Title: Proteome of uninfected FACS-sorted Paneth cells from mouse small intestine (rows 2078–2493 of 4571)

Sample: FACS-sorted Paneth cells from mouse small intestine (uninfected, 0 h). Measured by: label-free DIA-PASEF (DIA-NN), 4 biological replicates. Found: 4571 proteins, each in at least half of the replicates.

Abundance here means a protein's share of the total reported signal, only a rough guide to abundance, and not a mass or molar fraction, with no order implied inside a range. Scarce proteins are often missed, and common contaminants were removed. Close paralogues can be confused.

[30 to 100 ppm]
gene_name	protein_name
Abcb6	ATP-binding cassette sub-family B member 6
Abcb7	Iron-sulfur clusters transporter ABCB7, mitochondrial
Abcf3	ATP-binding cassette sub-family F member 3
Abraxas2	BRISC complex subunit Abraxas 2
Acadsb	Short/branched chain specific acyl-CoA dehydrogenase, mitochondrial
Acot11	Acyl-coenzyme A thioesterase 11
Acot4	Peroxisomal succinyl-coenzyme A thioesterase
Acsf2	Medium-chain acyl-CoA ligase ACSF2, mitochondrial
Actr10	Actin-related protein 10
Add3	Gamma-adducin
Ado	2-aminoethanethiol dioxygenase
Adprs	ADP-ribosylhydrolase ARH3
Aftph	Aftiphilin
Agfg1	Arf-GAP domain and FG repeat-containing protein 1
Agpat3	1-acyl-sn-glycerol-3-phosphate acyltransferase gamma
Agpat5	1-acyl-sn-glycerol-3-phosphate acyltransferase epsilon
Ahctf1	Protein ELYS
Aip	AH receptor-interacting protein
Akap8	A-kinase anchor protein 8
Akap9	A-kinase anchor protein 9
Aldh1l2	Mitochondrial 10-formyltetrahydrofolate dehydrogenase
Alg3	Dol-P-Man:Man(5)GlcNAc(2)-PP-Dol alpha-1,3-mannosyltransferase
Alg9	Alpha-1,2-mannosyltransferase ALG9
Alox5ap	Arachidonate 5-lipoxygenase-activating protein
Ankfy1	Rabankyrin-5
Anks4b	Ankyrin repeat and SAM domain-containing protein 4B
Anp32e	Acidic leucine-rich nuclear phosphoprotein 32 family member E
Apaf1	Apoptotic protease-activating factor 1
Aqr	RNA helicase aquarius
Araf	Serine/threonine-protein kinase A-Raf
Arfgef2	Brefeldin A-inhibited guanine nucleotide-exchange protein 2
Arfgef3	Brefeldin A-inhibited guanine nucleotide-exchange protein 3
Arid2	AT-rich interactive domain-containing protein 2
Arl2	ADP-ribosylation factor-like protein 2
Armc10	Armadillo repeat-containing protein 10
Arpc5l	Actin-related protein 2/3 complex subunit 5-like protein
Ash2l	Set1/Ash2 histone methyltransferase complex subunit ASH2
Atg5	Autophagy protein 5
Atp2b1	Plasma membrane calcium-transporting ATPase 1
Atp2c1	Calcium-transporting ATPase type 2C member 1
Atp9a	Probable phospholipid-transporting ATPase IIA
Auh	Methylglutaconyl-CoA hydratase, mitochondrial
Aup1	Lipid droplet-regulating VLDL assembly factor AUP1
B4galnt1	Beta-1,4 N-acetylgalactosaminyltransferase 1
Babam2	BRISC and BRCA1-A complex member 2
Bag3	BAG family molecular chaperone regulator 3
Bet1l	BET1-like protein
Birc6	Dual E2 ubiquitin-conjugating enzyme/E3 ubiquitin-protein ligase BIRC6
Blmh	Bleomycin hydrolase
Brcc3	Lys-63-specific deubiquitinase BRCC36
Brd4	Bromodomain-containing protein 4
Bud31	Protein BUD31 homolog
Bysl	Bystin
Cab39	Calcium-binding protein 39
Carm1	Histone-arginine methyltransferase CARM1
Ccdc124	Coiled-coil domain-containing protein 124
Ccdc43	Coiled-coil domain-containing protein 43
Ccdc9	Coiled-coil domain-containing protein 9
Ccs	Copper chaperone for superoxide dismutase
Cd38	ADP-ribosyl cyclase/cyclic ADP-ribose hydrolase 1
Cda	Cytidine deaminase
Cdc73	Parafibromin
Cdkn1b	Cyclin-dependent kinase inhibitor 1B
Cdkn2aip	CDKN2A-interacting protein
Cert1	Ceramide transfer protein
Ces2e	Pyrethroid hydrolase Ces2e
Cgn	Cingulin
Cherp	Calcium homeostasis endoplasmic reticulum protein
Chmp1a	Charged multivesicular body protein 1a
Chpt1	Cholinephosphotransferase 1
Cisd3	CDGSH iron-sulfur domain-containing protein 3, mitochondrial
Clcc1	Chloride channel CLIC-like protein 1
Cldn7	Claudin-7
Clk3	Dual specificity protein kinase CLK3
Clns1a	Methylosome subunit pICln
Clps	Colipase
Clptm1	Putative lipid scramblase CLPTM1
Cluh	Clustered mitochondria protein homolog
Clybl	Citramalyl-CoA lyase, mitochondrial
Cmc1	COX assembly mitochondrial protein homolog
Cmtr1	Cap-specific mRNA (nucleoside-2'-O-)-methyltransferase 1
Cnot1	CCR4-NOT transcription complex subunit 1
Coasy	Bifunctional coenzyme A synthase
Cobll1	Cordon-bleu protein-like 1
Cog3	Conserved oligomeric Golgi complex subunit 3
Cog4	Conserved oligomeric Golgi complex subunit 4
Cog5	Conserved oligomeric Golgi complex subunit 5
Cog6	Conserved oligomeric Golgi complex subunit 6
Cog8	Conserved oligomeric Golgi complex subunit 8
Cops7a	COP9 signalosome complex subunit 7a
Cops8	COP9 signalosome complex subunit 8
Cox20	Cytochrome c oxidase assembly protein COX20, mitochondrial
Cox6a1	Cytochrome c oxidase subunit 6A1, mitochondrial
Cpsf7	Cleavage and polyadenylation specificity factor subunit 7
Csnk1d	Casein kinase I isoform delta
Csrp2	Cysteine and glycine-rich protein 2
Ctcf	Transcriptional repressor CTCF
Cul3	Cullin-3
Cybc1	Cytochrome b-245 chaperone 1
Cyp2b10	Cytochrome P450 2B10
Cystm1	Cysteine-rich and transmembrane domain-containing protein 1
Dctn4	Dynactin subunit 4
Dda1	DET1- and DDB1-associated protein 1
Dennd11	DENN domain-containing protein 11
Dennd4c	DENN domain-containing protein 4C
Dhfr	Dihydrofolate reductase
Dhrs11	Dehydrogenase/reductase SDR family member 11
Dhx29	ATP-dependent RNA helicase DHX29
Dhx32	Putative pre-mRNA-splicing factor ATP-dependent RNA helicase DHX32
Diablo	Diablo IAP-binding mitochondrial protein
Dis3	Exosome complex exonuclease RRP44
Dis3l2	DIS3-like exonuclease 2
Dnaja3	DnaJ homolog subfamily A member 3, mitochondrial
Dnajb1	DnaJ homolog subfamily B member 1
Dnajb6	DnaJ homolog subfamily B member 6
Dnajc11	DnaJ homolog subfamily C member 11
Dnajc2	DnaJ homolog subfamily C member 2
Dnajc25	DnaJ homolog subfamily C member 25
Dock7	Dedicator of cytokinesis protein 7
Drg2	Developmentally-regulated GTP-binding protein 2
Eefsec	Selenocysteine-specific elongation factor
Ehd1	EH domain-containing protein 1
Eif2s3y	Eukaryotic translation initiation factor 2 subunit 3, Y-linked
Eloa	Elongin-A
Elp1	Elongator complex protein 1
Epb41l2	Band 4.1-like protein 2
Epn1	Epsin-1
Esyt1	Extended synaptotagmin-1
Exosc4	Exosome complex component RRP41
Exosc6	Exosome complex component MTR3
Exosc7	Exosome complex exonuclease RRP42
Exosc9	Exosome complex component RRP45
F11r	Junctional adhesion molecule A
Fam107b	Protein FAM107B
Fam114a2	Protein FAM114A2
Fam20b	Glycosaminoglycan xylosylkinase
Farp1	FERM, ARHGEF and pleckstrin domain-containing protein 1
Fbp1	Fructose-1,6-bisphosphatase 1
Fcho2	F-BAR domain only protein 2
Fhip2a	FHF complex subunit HOOK interacting protein 2A
Fhl2	Four and a half LIM domains protein 2
Fhod1	FH1/FH2 domain-containing protein 1
Fip1l1	Pre-mRNA 3'-end-processing factor FIP1
Flad1	FAD synthase
Frk	Tyrosine-protein kinase FRK
Fuca2	Plasma alpha-L-fucosidase
Galnt5	Polypeptide N-acetylgalactosaminyltransferase 5
Galnt6	Polypeptide N-acetylgalactosaminyltransferase 6
Galt	Galactose-1-phosphate uridylyltransferase
Gatad2a	Transcriptional repressor p66 alpha
Gcat	2-amino-3-ketobutyrate coenzyme A ligase, mitochondrial
Gcc1	GRIP and coiled-coil domain-containing protein 1
Gclm	Glutamate--cysteine ligase regulatory subunit
Get4	Golgi to ER traffic protein 4 homolog
Ghitm	Growth hormone-inducible transmembrane protein
Glyr1	Cytokine-like nuclear factor N-PAC
Gnpda1	Glucosamine-6-phosphate deaminase 1
Gns	N-acetylglucosamine-6-sulfatase
Gpaa1	GPI-anchor transamidase component GPAA1
Gpd2	Glycerol-3-phosphate dehydrogenase, mitochondrial
Gps1	COP9 signalosome complex subunit 1
Grb7	Growth factor receptor-bound protein 7
Gripap1	GRIP1-associated protein 1
Gsdmd	Gasdermin-D
Gstm3	Glutathione S-transferase Mu 3
Gtf2f1	General transcription factor IIF subunit 1
Gtf2i	General transcription factor II-I
H2-D1	H-2 class I histocompatibility antigen, D-B alpha chain
H2bc21	Histone H2B type 2-E
Hdac10	Polyamine deacetylase HDAC10
Hdhd3	Haloacid dehalogenase-like hydrolase domain-containing protein 3
Herpud1	Homocysteine-responsive endoplasmic reticulum-resident ubiquitin-like domain member 1 protein
Hmox2	Heme oxygenase 2
Hook2	Protein Hook homolog 2
Hsd17b11	Estradiol 17-beta-dehydrogenase 11
Hsd17b7	3-keto-steroid reductase/17-beta-hydroxysteroid dehydrogenase 7
Hspa1l	Heat shock 70 kDa protein 1-like
Hspa2	Heat shock-related 70 kDa protein 2
Iars2	Isoleucine--tRNA ligase, mitochondrial
Idi1	Isopentenyl-diphosphate Delta-isomerase 1
Ifi27l2b	Interferon alpha-inducible protein 27-like protein 2B
Ilkap	Integrin-linked kinase-associated serine/threonine phosphatase 2C
Inf2	Inverted formin-2
Ints1	Integrator complex subunit 1
Ints3	Integrator complex subunit 3
Ipo4	Importin-4
Irf6	Interferon regulatory factor 6
Itga6	Integrin alpha-6
Itpr3	Inositol 1,4,5-trisphosphate-gated calcium channel ITPR3
Jund	Transcription factor JunD
Kdsr	3-ketodihydrosphingosine reductase
Kif1b	Kinesin-like protein KIF1B
Kpna6	Importin subunit alpha-7
Larp7	La-related protein 7
Lmf2	Lipase maturation factor 2
Lrrfip2	Leucine-rich repeat flightless-interacting protein 2
Lsr	Lipolysis-stimulated lipoprotein receptor
Lss	Lanosterol synthase
Map1lc3a/Map1lc3b	Microtubule-associated protein 1 light chain 3 alpha
Map2k3	Dual specificity mitogen-activated protein kinase kinase 3
Mark2	Serine/threonine-protein kinase MARK2
Mbnl3	Muscleblind-like protein 3
Mcfd2	Multiple coagulation factor deficiency protein 2 homolog
Mcm2	DNA replication licensing factor MCM2
Mcm4	DNA replication licensing factor MCM4
Mcm7	DNA replication licensing factor MCM7
Memo1	Protein MEMO1
Mfap1a/Mfap1b	Microfibrillar-associated protein 1A
Mki67	Proliferation marker protein Ki-67
Mob2	MOB kinase activator 2
Mob4	MOB-like protein phocein
Mon2	Protein MON2 homolog
Mrps34	Small ribosomal subunit protein mS34
Mrps5	Small ribosomal subunit protein uS5m
Mrto4	mRNA turnover protein 4 homolog
Mtch1	Mitochondrial carrier homolog 1
Mthfd1l	Monofunctional C1-tetrahydrofolate synthase, mitochondrial
Mtnd1	NADH-ubiquinone oxidoreductase chain 1
Mtx1	Metaxin-1
Mvk	Mevalonate kinase
Myg1	MYG1 exonuclease
Myo1c	Unconventional myosin-Ic
Naa25	N-alpha-acetyltransferase 25, NatB auxiliary subunit
Naa30	N-alpha-acetyltransferase 30
Nadsyn1	Glutamine-dependent NAD(+) synthetase
Nat10	RNA cytidine acetyltransferase
Nat2	Arylamine N-acetyltransferase 2
Ncbp3	Nuclear cap-binding protein subunit 3
Ndufb6	NADH dehydrogenase [ubiquinone] 1 beta subcomplex subunit 6
Necap1	Adaptin ear-binding coat-associated protein 1
Nemf	Ribosome quality control complex subunit NEMF
Nfia	Nuclear factor 1 A-type
Ngly1	Peptide-N(4)-(N-acetyl-beta-glucosaminyl)asparagine amidase
Nhlrc2	NHL repeat-containing protein 2
Nifk	MKI67 FHA domain-interacting nucleolar phosphoprotein
Nmral1	NmrA-like family domain-containing protein 1
Nop2	28S rRNA (cytosine-C(5))-methyltransferase
Npepl1	Probable aminopeptidase NPEPL1
Npm3	Nucleoplasmin-3
Nsdhl	Sterol-4-alpha-carboxylate 3-dehydrogenase, decarboxylating
Nub1	NEDD8 ultimate buster 1
Nubp1	Cytosolic Fe-S cluster assembly factor NUBP1
Nudt12	NAD-capped RNA hydrolase NUDT12
Nup133	Nuclear pore complex protein Nup133
Nup210	Nuclear pore membrane glycoprotein 210
Nup214	Nuclear pore complex protein Nup214
Nup35	Nucleoporin NUP35
Nup43	Nucleoporin Nup43
Nup50	Nuclear pore complex protein Nup50
Nup62	Nuclear pore glycoprotein p62
Oasl1	2'-5'-oligoadenylate synthase-like protein 1
Ocln	Occludin
Opa1	Dynamin-like GTPase OPA1, mitochondrial
Osgep	tRNA N6-adenosine threonylcarbamoyltransferase
Otulin	Ubiquitin thioesterase otulin
Paf1	RNA polymerase II-associated factor 1 homolog
Pbdc1	Protein PBDC1
Pctp	Phosphatidylcholine transfer protein
Pcyt2	Ethanolamine-phosphate cytidylyltransferase
Pde12	2',5'-phosphodiesterase 12
Pdk2	[Pyruvate dehydrogenase (acetyl-transferring)] kinase isozyme 2, mitochondrial
Pds5a	Sister chromatid cohesion protein PDS5 homolog A
Pds5b	Sister chromatid cohesion protein PDS5 homolog B
Pes1	Pescadillo homolog
Pfkl	ATP-dependent 6-phosphofructokinase, liver type
Pfkp	ATP-dependent 6-phosphofructokinase, platelet type
Pigu	GPI-anchor transamidase component PIGU
Pitrm1	Presequence protease, mitochondrial
Plaat3	Phospholipase A and acyltransferase 3
Plcd1	1-phosphatidylinositol 4,5-bisphosphate phosphodiesterase delta-1
Plcg2	1-phosphatidylinositol 4,5-bisphosphate phosphodiesterase gamma-2
Polr2b	DNA-directed RNA polymerase II subunit RPB2
Polr2h	DNA-directed RNA polymerases I, II, and III subunit RPABC3
Ppig	Peptidyl-prolyl cis-trans isomerase G
Ppm1b	Protein phosphatase 1B
Ppp1cc	Serine/threonine-protein phosphatase PP1-gamma catalytic subunit
Ppp1r11	E3 ubiquitin-protein ligase PPP1R11
Ppp4c	Serine/threonine-protein phosphatase 4 catalytic subunit
Ppp4r1	Serine/threonine-protein phosphatase 4 regulatory subunit 1
Ppp4r2	Serine/threonine-protein phosphatase 4 regulatory subunit 2
Ppp6r3	Serine/threonine-protein phosphatase 6 regulatory subunit 3
Prdx4	Peroxiredoxin-4
Prkcb	Protein kinase C beta type
Prkcd	Protein kinase C delta type
Prmt5	Protein arginine N-methyltransferase 5
Prp4k	Serine/threonine-protein kinase PRP4 homolog
Prpf6	Pre-mRNA-processing factor 6
Prpsap1	Phosphoribosyl pyrophosphate synthase-associated protein 1
Prrc2a	Protein PRRC2A
Psip1	PC4 and SFRS1-interacting protein
Psmb3	Proteasome subunit beta type-3
Psmb8	Proteasome subunit beta type-8
Psmg2	Proteasome assembly chaperone 2
Psph	Phosphoserine phosphatase
Ptk2	Focal adhesion kinase 1
Ptpn1	Tyrosine-protein phosphatase non-receptor type 1
Pus1	Pseudouridylate synthase 1 homolog
Qtrt1	Queuine tRNA-ribosyltransferase catalytic subunit 1
Rab35	Ras-related protein Rab-35
Rab3gap1	Rab3 GTPase-activating protein catalytic subunit
Rab43	Ras-related protein Rab-43
Rab4a	Ras-related protein Rab-4A
Rab5b	Ras-related protein Rab-5B
Rad21	Double-strand-break repair protein rad21 homolog
Ralgapa2	Ral GTPase-activating protein subunit alpha-2
Rap1gap	Rap1 GTPase-activating protein 1
Raver1	Ribonucleoprotein PTB-binding 1
Rbm17	Splicing factor 45
Rbm22	Pre-mRNA-splicing factor RBM22
Rcor1	REST corepressor 1
Rdh14	Retinol dehydrogenase 14
Reep6	Receptor expression-enhancing protein 6
Rexo2	Oligoribonuclease, mitochondrial
Rfc2	Replication factor C subunit 2
Rfc5	Replication factor C subunit 5
Rida	2-iminobutanoate/2-iminopropanoate deaminase
Rnf20	E3 ubiquitin-protein ligase BRE1A
Rnmt	mRNA cap guanine-N(7) methyltransferase
Rpl7l1	Large ribosomal subunit protein uL30-like 1
Rrs1	Ribosome biogenesis regulatory protein homolog
Samd9l	Sterile alpha motif domain-containing protein 9-like
Sart1	U4/U6.U5 tri-snRNP-associated protein 1
Scly	Selenocysteine lyase
Scyl1	N-terminal kinase-like protein
Sdf4	45 kDa calcium-binding protein
Seh1l	Nucleoporin SEH1
Sel1l3	Protein sel-1 homolog 3
Septin5	Septin-5
Septin9	Septin-9
Sft2d3	Vesicle transport protein SFT2C
Sh3gl1	Endophilin-A2
Skt	Sickle tail protein
Slc12a8	Solute carrier family 12 member 8
Slc25a15	Mitochondrial ornithine transporter 1
Slc25a22	Mitochondrial glutamate carrier 1
Slc27a2	Long-chain fatty acid transport protein 2
Slc35a1	CMP-sialic acid transporter
Slc7a5	Large neutral amino acids transporter small subunit 1
Slk	STE20-like serine/threonine-protein kinase
Slmap	Sarcolemmal membrane-associated protein
Smap1	Stromal membrane-associated protein 1
Smarcb1	SWI/SNF-related matrix-associated actin-dependent regulator of chromatin subfamily B member 1
Snap29	Synaptosomal-associated protein 29
Snrpd1	Small nuclear ribonucleoprotein Sm D1
Snx1	Sorting nexin-1
Snx5	Sorting nexin-5
Snx6	Sorting nexin-6
Soat1	Sterol O-acyltransferase 1
Sorbs2	Sorbin and SH3 domain-containing protein 2
Sort1	Sortilin
Spats2l	SPATS2-like protein
Spg7	Mitochondrial inner membrane m-AAA protease component paraplegin
Spryd4	SPRY domain-containing protein 4
Spryd7	SPRY domain-containing protein 7
Sptlc1	Serine palmitoyltransferase 1
Sqstm1	Sequestosome-1
Srsf9	Serine/arginine-rich splicing factor 9
St3gal1	CMP-N-acetylneuraminate-beta-galactosamide-alpha-2,3-sialyltransferase 1
Stim1	Stromal interaction molecule 1
Stim2	Stromal interaction molecule 2
Sting1	Stimulator of interferon genes protein
Stk24	Serine/threonine-protein kinase 24
Stoml2	Stomatin-like protein 2, mitochondrial
Strn	Striatin
Strn3	Striatin-3
Stub1	E3 ubiquitin-protein ligase CHIP
Stx18	Syntaxin-18
Stxbp3	Syntaxin-binding protein 3
Sult1c2	Sulfotransferase 1C2
Tapbp	Tapasin
Tapt1	Transmembrane anterior posterior transformation protein 1
Tbc1d8b	TBC1 domain family member 8B
Tes	Testin
Thbs1	Thrombospondin-1
Thnsl2	Threonine synthase-like 2
Thoc2	THO complex subunit 2
Thoc6	THO complex subunit 6 homolog
Thumpd1	THUMP domain-containing protein 1
Thyn1	Thymocyte nuclear protein 1
Timm17b	Mitochondrial import inner membrane translocase subunit Tim17-B
Tm9sf1	Transmembrane 9 superfamily member 1
Tmem11	Transmembrane protein 11, mitochondrial
Tmem19	Transmembrane protein 19
Tmem230	Transmembrane protein 230
Tmem238	Transmembrane protein 238
Tmem9b	Transmembrane protein 9B
Tmx3	Protein disulfide-isomerase TMX3
Tnpo3	Transportin-3
Tomm34	Mitochondrial import receptor subunit TOM34
Tpp1	Tripeptidyl-peptidase 1
Trip12	E3 ubiquitin-protein ligase TRIP12
Trmt6	tRNA (adenine(58)-N(1))-methyltransferase non-catalytic subunit TRM6
Trmt61a	tRNA (adenine(58)-N(1))-methyltransferase catalytic subunit TRMT61A
Txlna	Alpha-taxilin
Ubap2	Ubiquitin-associated protein 2
Ube3a	Ubiquitin-protein ligase E3A
Urah	5-hydroxyisourate hydrolase
Usp15	Ubiquitin carboxyl-terminal hydrolase 15
Vac14	Protein VAC14 homolog
Vma22	Vacuolar ATPase assembly protein VMA22
Vps18	Vacuolar protein sorting-associated protein 18 homolog
Vti1a	Vesicle transport through interaction with t-SNAREs homolog 1A
Wasl	Actin nucleation-promoting factor WASL
Wbp11	WW domain-binding protein 11
Wdr26	WD repeat-containing protein 26
Wdr33	pre-mRNA 3' end processing protein WDR33
Wdr74	WD repeat-containing protein 74
Wdr82	WD repeat-containing protein 82
Xpo5	Exportin-5
Xpo7	Exportin-7
Xrcc5	X-ray repair cross-complementing protein 5
Xrcc6	X-ray repair cross-complementing protein 6
Yipf6	Protein YIPF6
Zfpl1	Zinc finger protein-like 1
Znf622	Cytoplasmic 60S subunit biogenesis factor ZNF622
Zranb2	Zinc finger Ran-binding domain-containing protein 2